== PA0295, Probable periplasmic polyamine binding protein, Pseudomonas aeruginosa ==

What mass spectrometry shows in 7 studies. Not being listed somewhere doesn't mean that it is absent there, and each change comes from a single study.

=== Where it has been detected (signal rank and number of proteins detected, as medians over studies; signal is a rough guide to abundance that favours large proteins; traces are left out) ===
- cultured cells — no. 1300 of 2800 (7 studies, 460 to 1500)
- cultured cells (Pseudomonas aeruginosa with Pseudomonas phage phiKZ) — no. 1500 of 3300 (1 study)
- intracellular in epithelial cells (Pseudomonas aeruginosa with Homo sapiens) — no. 2400 of 4200 (1 study)

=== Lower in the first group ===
- Pseudomonas aeruginosa cultured in LB medium to early stationary phase | oxaborole-resistant mutant 11 vs wild type | 1.7x (n=4)